# Xenopus laevis 60S ribosomal protein L13 (rpl13.S) [Q6DJN5]

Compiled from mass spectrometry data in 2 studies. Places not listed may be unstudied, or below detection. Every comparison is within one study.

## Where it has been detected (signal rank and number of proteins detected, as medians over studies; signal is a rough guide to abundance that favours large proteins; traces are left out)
  D11 blastomere | #130 of 430 (1 study)

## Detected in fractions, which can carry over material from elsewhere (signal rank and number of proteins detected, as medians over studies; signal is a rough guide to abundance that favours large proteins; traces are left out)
  D11 blastomere, aspirated subcellular portion | #110 of 1200 (1 study)
  egg extract, sucrose gradient fraction | #420 of 2000 (1 study)